# Felis catus SNX12 PX domain-containing protein

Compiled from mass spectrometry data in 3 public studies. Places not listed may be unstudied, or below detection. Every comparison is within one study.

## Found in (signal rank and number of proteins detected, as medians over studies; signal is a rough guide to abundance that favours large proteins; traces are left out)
- oocytes; no. 610 of 3200 (1 study)
- renal cortex; no. 1100 of 2600 (1 study)
- renal medulla; no. 1200 of 2400 (1 study)
- brain; no. 900 of 1300 (1 study)